== Rho guanine nucleotide exchange factor 5 (Arhgef5), Rattus norvegicus ==

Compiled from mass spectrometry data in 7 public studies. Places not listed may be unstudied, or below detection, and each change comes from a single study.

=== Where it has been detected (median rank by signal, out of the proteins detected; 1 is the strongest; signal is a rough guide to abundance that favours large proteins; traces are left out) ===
- kidney — #4300 of 7600 (2 studies, 4000 to 4600)
- INS-1E cells — #5200 of 10000 (1 study)
- neurointermediate lobe of pituitary — #5000 of 7800 (1 study)

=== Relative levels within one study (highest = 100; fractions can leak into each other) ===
- fractions of INS-1E cells: cytoplasm 100, whole 38, membranes 21, nucleus 15

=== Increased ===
- membrane-enriched fraction of rat L6 myoblast cell line differentiated into myotubes | 3 days of differentiation vs undifferentiated myoblasts | 1.5x (n=3)
- membrane-enriched fraction of rat L6 myoblast cell line differentiated into myotubes | 7-day myotubes vs undifferentiated myoblasts | 2.1x (n=3)

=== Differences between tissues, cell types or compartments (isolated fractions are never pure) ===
- Rattus norvegicus INS-1E cells | cytoplasm vs total lysate | 2x higher (n=3)
- Rattus norvegicus INS-1E cells | membrane fraction vs total lysate | 2.2x lower (n=3)
- Rattus norvegicus INS-1E cells | nucleus vs total lysate | 2.4x lower (n=3)

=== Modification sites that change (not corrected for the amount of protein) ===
- S601 phosphorylation (E9PT59): differentiated rat L6 myotubes | hyperosmotic stress vs untreated | 2.4x higher (n=3)
- S705 phosphorylation (E9PT59): rat cardiac cells in an in vitro model of myocardial hypertrophy and fibrosis | myocardial hypertrophy and fibrosis model vs control | 1.8x higher (n=3)
- S741 and/or S745 phosphorylation (E9PT59): differentiated rat L6 myotubes | aripiprazole vs untreated | 2.1x higher (n=4)